Rnf220 Ring finger protein 220, Rattus norvegicus [D4AA66]

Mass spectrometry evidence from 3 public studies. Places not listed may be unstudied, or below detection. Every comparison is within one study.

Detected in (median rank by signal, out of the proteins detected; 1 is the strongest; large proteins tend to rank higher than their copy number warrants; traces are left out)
- spermatids  #2200 of 4200 (1 study)
- spermatocytes  #2500 of 4300 (1 study)
- Sertoli cells  #2700 of 4400 (1 study)
- heart primordium  #3900 of 7200 (1 study)
- INS-1E cells  #5000 of 10000 (1 study)
- primitive heart tube  #4800 of 7100 (1 study)

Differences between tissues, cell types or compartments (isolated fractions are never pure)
- Rattus norvegicus INS-1E cells; membrane fraction vs total lysate: 1.9x lower (n=3)
- Rattus norvegicus INS-1E cells; nucleus vs total lysate: 2.1x lower (n=3)